== Rattus norvegicus GRAM domain containing 4 (Gramd4) ==

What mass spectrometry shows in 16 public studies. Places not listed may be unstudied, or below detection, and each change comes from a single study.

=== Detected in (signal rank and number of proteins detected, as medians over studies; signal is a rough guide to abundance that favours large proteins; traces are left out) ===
  spinal cord [no. 2300 of 7100 (1 study)]
  heart [no. 2900 of 6400 (3 studies, 2300 to 3200)]
  cortical neurons [no. 2600 of 4700 (1 study)]
  kidney tubules [no. 3300 of 5900 (1 study)]
  neurointermediate lobe of pituitary [no. 3800 of 7400 (2 studies, 2900 to 4600)]
  kidney [no. 4200 of 7600 (2 studies, 3200 to 5100)]
  glomerulus [no. 4300 of 6200 (1 study)]
  bone marrow mesenchymal stromal cells [no. 4700 of 7300 (1 study)]
  hippocampus [no. 5200 of 8500 (2 studies, 5000 to 5400)]
  INS-1E cells [no. 6600 of 10000 (1 study)]

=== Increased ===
  3 days of differentiation vs undifferentiated myoblasts, in membrane-enriched fraction of rat L6 myoblast cell line differentiated into myotubes: 1.4-fold (n=3)
  7-day myotubes vs undifferentiated myoblasts, in membrane-enriched fraction of rat L6 myoblast cell line differentiated into myotubes: 2.3-fold (n=3)
  pregnancy (day 18 of gestation) vs non-pregnant, in liver of adult female Wistar rats: 1.7-fold (n=7)

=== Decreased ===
  thapsigargin 200 nM (24 h) vs untreated, in rat INS-1E insulinoma cells: 1.6-fold (n=2)

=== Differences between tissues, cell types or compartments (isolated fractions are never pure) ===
  membrane fraction vs total lysate, in Rattus norvegicus INS-1E cells: 2.4-fold higher (n=3)